Radioresistant versus parental radiosensitive OE33 human oesophageal adenocarcinoma cells: whole-cell proteome [1-163 of 655]

Radioresistance limits how well oesophageal adenocarcinoma responds to chemoradiotherapy. This comparison uses an isogenic model: a radioresistant line (OE33R) selected from the OE33 oesophageal adenocarcinoma line, and the radiosensitive parental cells (OE33P). Untreated cultures of both lines were lysed whole and analysed by label-free proteomics. Proteins higher in the radioresistant line appear as up.

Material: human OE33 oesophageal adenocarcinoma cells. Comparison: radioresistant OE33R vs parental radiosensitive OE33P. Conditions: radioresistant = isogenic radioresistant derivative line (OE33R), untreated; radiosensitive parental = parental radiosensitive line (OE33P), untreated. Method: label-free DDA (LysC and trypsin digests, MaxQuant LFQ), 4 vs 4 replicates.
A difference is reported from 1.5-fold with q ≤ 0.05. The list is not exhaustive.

Of 5221 proteins compared, 315 were higher and 340 lower in “radioresistant” than in “radiosensitive parental”.

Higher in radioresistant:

| symbol | description | fold | consistent replicates | q |
| --- | --- | --- | --- | --- |
| ASS1 | Argininosuccinate synthase | 75x | 4/4 | 5e-06 |
| PTGS2 | Prostaglandin G/H synthase 2 | 53x | 4/4 | 3e-07 |
| CKMT1A | Creatine kinase U-type, mitochondrial | 24x | 3/3 | 3e-06 |
| UGT1A6 | UDP-glucuronosyltransferase 1A6 | 18x | 4/4 | 3e-07 |
| LCN2 | Neutrophil gelatinase-associated lipocalin | 11x | 4/4 | 7e-06 |
| ANXA6 | Annexin A6 | 9.9x | 4/4 | 3e-07 |
| NXN | Nucleoredoxin | 8.7x | 3/3 | 5e-05 |
| CMBL | Carboxymethylenebutenolidase homolog | 4.3x | 4/4 | 8e-06 |
| TGM2 | Protein-glutamine gamma-glutamyltransferase 2 | 3.9x | 4/4 | 4e-07 |
| TJP3 | Tight junction protein ZO-3 | 3.8x | 4/4 | 0.0001 |
| SCIN | Scinderin | 3.8x | 3/3 | 0.0006 |
| CA2 | Carbonic anhydrase 2 | 3.8x | 4/4 | 7e-05 |
| XPO4 | Exportin-4 | 3.7x | 4/4 | 2e-05 |
| SMPDL3B | Acid sphingomyelinase-like phosphodiesterase 3b | 3.5x | 3/3 | 0.002 |
| RNF213 | E3 ubiquitin-protein ligase RNF213 | 3.5x | 4/4 | 3e-07 |
| GSTM3 | Glutathione S-transferase Mu 3 | 3.3x | 4/4 | 4e-06 |
| PTGES | Prostaglandin E synthase | 3.2x | 4/4 | 3e-05 |
| PARP10 | Protein mono-ADP-ribosyltransferase PARP10 | 3.1x | 4/4 | 9e-06 |
| PLAAT3 | Phospholipase A and acyltransferase 3 | 3.1x | 4/4 | 9e-05 |
| GDA | Guanine deaminase | 3.1x | 4/4 | 3e-06 |
| CTH | Cystathionine gamma-lyase | 3x | 3/3 | 0.003 |
| PROCR | Endothelial protein C receptor | 2.9x | 4/4 | 2e-05 |
| SCRN2 | Secernin-2 | 2.8x | 2/2 | 0.0008 |
| UPP1 | Uridine phosphorylase 1 | 2.6x | 4/4 | 8e-06 |
| CD82 | CD82 antigen | 2.6x | 4/4 | 8e-05 |
| FDPS | Farnesyl pyrophosphate synthase | 2.6x | 4/4 | 6e-07 |
| ICAM1 | Intercellular adhesion molecule 1 | 2.6x | 3/3 | 0.01 |
| ALDOC | Fructose-bisphosphate aldolase C | 2.5x | 4/4 | 1e-05 |
| NIBAN1 | Protein Niban 1 | 2.5x | 4/4 | 5e-05 |
| DYNLT1 | Dynein light chain Tctex-type 1 | 2.5x | 4/4 | 0.002 |
| CDC42EP4 | Cdc42 effector protein 4 | 2.5x | 2/2 | 0.0007 |
| APOL1 | Apolipoprotein L1 | 2.5x | 4/4 | 0.007 |
| TNFAIP2 | Tumor necrosis factor alpha-induced protein 2 | 2.5x | 4/4 | 0.0001 |
| MMP7 | Matrilysin | 2.5x | 4/4 | 3e-05 |
| HMGCS1 | Hydroxymethylglutaryl-CoA synthase, cytoplasmic | 2.4x | 4/4 | 3e-06 |
| PRXL2B | Prostamide/prostaglandin F synthase | 2.4x | 4/4 | 0.006 |
| IREB2 | Iron-responsive element-binding protein 2 | 2.4x | 3/3 | 0.004 |
| TMEM192 | Transmembrane protein 192 | 2.4x | 2/2 | 0.01 |
| GOLM1 | Golgi membrane protein 1 | 2.3x | 4/4 | 3e-06 |
| SGSH | N-sulphoglucosamine sulphohydrolase | 2.3x | 4/4 | 0.0006 |
| CTSD | Cathepsin D | 2.2x | 4/4 | 3e-05 |
| PYCARD | Apoptosis-associated speck-like protein containing a CARD | 2.2x | 4/4 | 0.0002 |
| SLC25A22 | Mitochondrial glutamate carrier 1 | 2.2x | 4/4 | 4e-06 |
| HSPA4L | Heat shock 70 kDa protein 4L | 2.2x | 4/4 | 8e-06 |
| UBE2D3 | Ubiquitin-conjugating enzyme E2 D3 | 2.2x | 4/4 | 0.0005 |
| IPO5 | Importin-5 | 2.2x | 4/4 | 9e-07 |
| DCXR | L-xylulose reductase | 2.2x | 4/4 | 2e-06 |
| TMX3 | Protein disulfide-isomerase TMX3 | 2.2x | 4/4 | 0.001 |
| CD44 | CD44 antigen | 2.2x | 4/4 | 8e-06 |
| RAB9A | Ras-related protein Rab-9A | 2.1x | 3/3 | 0.005 |
| PFN2 | Profilin | 2.1x | 4/4 | 0.0003 |
| UCHL3 | Ubiquitin carboxyl-terminal hydrolase isozyme L3 | 2.1x | 4/4 | 3e-05 |
| MRPS18C | Small ribosomal subunit protein bS18m | 2.1x | 4/4 | 0.001 |
| SRC | Proto-oncogene tyrosine-protein kinase Src | 2.1x | 4/4 | 0.001 |
| UBAC2 | Ubiquitin-associated domain-containing protein 2 | 2.1x | 4/4 | 3e-05 |
| CARS |  | 2.1x | 4/4 | 0.01 |
| ELF3 | ETS-related transcription factor Elf-3 | 2.1x | 4/4 | 4e-05 |
| FKBP11 | Peptidyl-prolyl cis-trans isomerase FKBP11 | 2.1x | 3/3 | 0.005 |
| CLMN | Calmin | 2.1x | 4/4 | 0.0008 |
| PEX5 | Peroxisomal targeting signal 1 receptor | 2x | 4/4 | 0.0002 |
| PRMT3 | Protein arginine N-methyltransferase 3 | 2x | 4/4 | 0.0002 |
| SLFN11/SLFN13 | Schlafen family member 11 | 2x | 4/4 | 0.03 |
| UBE2H | Ubiquitin-conjugating enzyme E2 H | 2x | 4/4 | 0.01 |
| FASN | Fatty acid synthase | 2x | 4/4 | 6e-07 |
| GSR | Glutathione reductase, mitochondrial | 2x | 4/4 | 1e-06 |
| PDCD6 | Programmed cell death protein 6 | 2x | 4/4 | 0.0007 |
| TNFRSF10B | Tumor necrosis factor receptor superfamily member 10B | 2x | 4/4 | 0.001 |
| PPP2R1B | Serine/threonine-protein phosphatase 2A 65 kDa regulatory subunit A beta isoform | 2x | 4/4 | 6e-05 |
| ARF5 | ADP-ribosylation factor 5 | 2x | 4/4 | 0.0004 |
| UBASH3B | Ubiquitin-associated and SH3 domain-containing protein B | 2x | 4/4 | 0.0004 |
| PSPH | Phosphoserine phosphatase | 2x | 4/4 | 0.001 |
| H3-3A | Histone H3.3 | 2x | 4/4 | 0.03 |
| CARS2 | Probable cysteine--tRNA ligase, mitochondrial | 2x | 4/4 | 0.0003 |
| TTF1 | Transcription termination factor 1 | 1.9x | 3/3 | 0.008 |
| MSLN | Mesothelin | 1.9x | 4/4 | 0.0003 |

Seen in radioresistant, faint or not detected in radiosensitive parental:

| symbol | description | replicates detected |
| --- | --- | --- |
| CAPN6 | Calpain-6 | 4/4 |
| CYP24A1 | 1,25-dihydroxyvitamin D(3) 24-hydroxylase, mitochondrial | 4/4 |
| PLA2G4A | Cytosolic phospholipase A2 | 4/4 |
| HKDC1 | Hexokinase HKDC1 | 4/4 |
| MUC1 | Mucin-1 | 4/4 |
| SERPINB9 | Serpin B9 | 4/4 |
| UGT8 | 2-hydroxyacylsphingosine 1-beta-galactosyltransferase | 4/4 |
| QPRT | Nicotinate-nucleotide pyrophosphorylase [carboxylating] | 4/4 |
| TGFBI | Transforming growth factor-beta-induced protein ig-h3 | 4/4 |

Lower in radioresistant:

| gene | description | fold | consistent replicates | q |
| --- | --- | --- | --- | --- |
| CNN3 | Calponin-3 | 9.1x | 4/4 | 3e-07 |
| SEMA3A | Semaphorin-3A | 6.4x | 4/4 | 1e-05 |
| IVL | Involucrin | 6.4x | 4/4 | 3e-07 |
| RPL22L1 | Ribosomal protein eL22-like | 5.9x | 2/2 | 0.0006 |
| NT5E | 5'-nucleotidase | 5.3x | 4/4 | 8e-06 |
| EHD2 | EH domain-containing protein 2 | 5.1x | 4/4 | 3e-06 |
| SERPINB2 | Plasminogen activator inhibitor 2 | 4.3x | 4/4 | 7e-07 |
| DPYSL2 | Dihydropyrimidinase-related protein 2 | 4.1x | 4/4 | 2e-06 |
| METTL21A | Protein N-lysine methyltransferase METTL21A | 4x | 4/4 | 0.01 |
| SEMA3C | Semaphorin-3C | 3.9x | 4/4 | 9e-06 |
| PRKCG | Protein kinase C gamma type | 3.9x | 4/4 | 2e-06 |
| GATM | Glycine amidinotransferase, mitochondrial | 3.9x | 2/2 | 0.01 |
| OAS1 | 2'-5'-oligoadenylate synthase 1 | 3.7x | 4/4 | 2e-06 |
| ABAT | 4-aminobutyrate aminotransferase, mitochondrial | 3.5x | 2/2 | 0.0007 |
| CYP2S1 | Cytochrome P450 2S1 | 3.5x | 3/3 | 1e-05 |
| MYADM | Myeloid-associated differentiation marker | 3.5x | 4/4 | 2e-06 |
| CAV2 | Caveolin-2 | 3.4x | 4/4 | 3e-07 |
| CROT | Peroxisomal carnitine O-octanoyltransferase | 3.4x | 4/4 | 2e-05 |
| TUBB3 | Tubulin beta-3 chain | 3.3x | 4/4 | 3e-06 |
| JAG1 | Protein jagged-1 | 3.2x | 4/4 | 0.002 |
| CD109 | CD109 antigen | 3.2x | 4/4 | 2e-06 |
| CAV1 | Caveolin-1 | 3.2x | 4/4 | 5e-06 |
| FN1 | Fibronectin | 3.1x | 4/4 | 1e-05 |
| BCAP29 | B-cell receptor-associated protein 29 | 3.1x | 4/4 | 3e-06 |
| CALB2 | Calretinin | 3x | 4/4 | 5e-07 |
| HMGA2 | High mobility group protein HMGI-C | 3x | 4/4 | 0.0001 |
| KLK6 | Kallikrein-6 | 2.9x | 4/4 | 4e-07 |
| L1RE1 | LINE-1 retrotransposable element ORF1 protein | 2.9x | 4/4 | 2e-06 |
| MARCKS | Myristoylated alanine-rich C-kinase substrate | 2.8x | 4/4 | 8e-06 |
| NPC2 | NPC intracellular cholesterol transporter 2 | 2.7x | 4/4 | 9e-06 |
| PLGRKT | Plasminogen receptor (KT) | 2.7x | 3/3 | 0.0003 |
| HLTF | Helicase-like transcription factor | 2.7x | 4/4 | 0.0003 |
| ANO1 | Anoctamin-1 | 2.7x | 4/4 | 2e-05 |
| TPBG | Trophoblast glycoprotein | 2.6x | 4/4 | 9e-05 |
| PODXL | Podocalyxin | 2.6x | 4/4 | 4e-05 |
| ST7 | Suppressor of tumorigenicity 7 protein | 2.6x | 4/4 | 0.002 |
| SIRPA/SIRPB1 | Tyrosine-protein phosphatase non-receptor type substrate 1 | 2.6x | 3/3 | 0.0001 |
| ZKSCAN1 | Zinc finger protein with KRAB and SCAN domains 1 | 2.6x | 2/2 | 0.0008 |
| PRKACB | cAMP-dependent protein kinase catalytic subunit beta | 2.5x | 4/4 | 0.0006 |
| GLG1 | Golgi apparatus protein 1 | 2.5x | 4/4 | 3e-07 |
| WDR59 | GATOR2 complex protein WDR59 | 2.5x | 4/4 | 0.01 |
| RANBP6 | Ran-binding protein 6 | 2.5x | 4/4 | 4e-05 |
| P4HA2 | Prolyl 4-hydroxylase subunit alpha-2 | 2.5x | 4/4 | 2e-05 |
| SP110 | Sp110 nuclear body protein | 2.5x | 4/4 | 0.0008 |
| LRPAP1 | Alpha-2-macroglobulin receptor-associated protein | 2.4x | 4/4 | 2e-06 |
| CHPF | Chondroitin sulfate synthase 2 | 2.4x | 4/4 | 5e-05 |
| ZCCHC3 | Zinc finger CCHC domain-containing protein 3 | 2.4x | 4/4 | 6e-05 |
| SELENOT | Thioredoxin reductase-like selenoprotein T | 2.4x | 4/4 | 0.0001 |
| LAMC2 | Laminin subunit gamma-2 | 2.4x | 4/4 | 0.0002 |
| B4GALT4 | Beta-1,4-galactosyltransferase 4 | 2.4x | 4/4 | 2e-05 |
| EGFR | Epidermal growth factor receptor | 2.4x | 4/4 | 4e-07 |
| AKAP12 | A-kinase anchor protein 12 | 2.4x | 4/4 | 9e-05 |
| CAVIN1 | Caveolae-associated protein 1 | 2.4x | 4/4 | 1e-05 |
| TSPAN6 | Tetraspanin-6 | 2.3x | 4/4 | 0.001 |
| MLKL | Mixed lineage kinase domain-like protein | 2.3x | 4/4 | 6e-06 |
| CRABP2 | Cellular retinoic acid-binding protein 2 | 2.3x | 4/4 | 3e-06 |
| DSC2 | Desmocollin-2 | 2.3x | 4/4 | 0.0001 |
| CYB5A | Cytochrome b5 | 2.3x | 4/4 | 0.0001 |
| GMIP | GEM-interacting protein | 2.3x | 4/4 | 0.0002 |
| BAIAP2L1 | BAR/IMD domain-containing adapter protein 2-like 1 | 2.2x | 4/4 | 4e-07 |
| HIP1 | Huntingtin-interacting protein 1 | 2.2x | 4/4 | 2e-05 |
| P3H4 | Endoplasmic reticulum protein SC65 | 2.2x | 4/4 | 4e-05 |
| PMEPA1 | Protein TMEPAI | 2.2x | 2/2 | 0.005 |
| LYPD3 | Ly6/PLAUR domain-containing protein 3 | 2.2x | 3/3 | 0.004 |
| ERLEC1 | Endoplasmic reticulum lectin 1 | 2.2x | 4/4 | 0.001 |
| ERMP1 | Endoplasmic reticulum metallopeptidase 1 | 2.2x | 4/4 | 9e-06 |
| ATP9A | Probable phospholipid-transporting ATPase IIA | 2.2x | 4/4 | 2e-05 |
| CDK17 | Cyclin-dependent kinase 17 | 2.2x | 4/4 | 0.03 |
| PGM3 | Phosphoacetylglucosamine mutase | 2.1x | 4/4 | 2e-05 |
| ZNF579 | Zinc finger protein 579 | 2.1x | 4/4 | 0.0002 |
| GABARAPL2 | Gamma-aminobutyric acid receptor-associated protein-like 2 | 2.1x | 4/4 | 0.0009 |
| SUFU | Suppressor of fused homolog | 2.1x | 3/3 | 0.02 |
| OCIAD2 | OCIA domain-containing protein 2 | 2.1x | 4/4 | 8e-07 |
| MVD | Diphosphomevalonate decarboxylase | 2.1x | 4/4 | 4e-05 |
| FKBP10 | Peptidyl-prolyl cis-trans isomerase FKBP10 | 2.1x | 4/4 | 4e-07 |

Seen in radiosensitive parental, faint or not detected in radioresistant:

| gene | description | replicates detected |
| --- | --- | --- |
| PHGDH | D-3-phosphoglycerate dehydrogenase | 4/4 |
| CEMIP | Cell migration-inducing and hyaluronan-binding protein | 4/4 |
| GSDMA | Gasdermin-A | 4/4 |
| RARS2 | Probable arginine--tRNA ligase, mitochondrial | 4/4 |

The radioresistant cells carry much more prostaglandin G/H synthase 2 (COX-2) and prostaglandin E synthase, and cytosolic phospholipase A2 was detected only in them. Together these enzymes release arachidonic acid and convert it to PGE2, and the inflammatory proteins LCN2 and ICAM1 also rise. Caveolin-1 and -2, fibronectin and the semaphorins SEMA3A and SEMA3C are lower. Because the comparison is between one derived line and its parent, some differences may reflect drift during selection rather than radioresistance itself.